ras homolog family member B (RHOB) in Equus caballus

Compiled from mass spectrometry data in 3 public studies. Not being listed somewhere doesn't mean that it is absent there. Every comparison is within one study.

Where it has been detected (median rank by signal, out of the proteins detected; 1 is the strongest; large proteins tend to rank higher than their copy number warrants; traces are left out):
- superficial digital flexor tendon	#1600 of 4600 (1 study)
- common digital extensor tendon	#1700 of 3800 (1 study)
- deep digital flexor tendon	#1900 of 3900 (1 study)
- left atrium	#1900 of 3500 (2 studies, 990 to 2800)
- left ventricle	#2700 of 4500 (1 study)
- right ventricle	#2800 of 4600 (1 study)
- right atrium	#3000 of 4800 (1 study)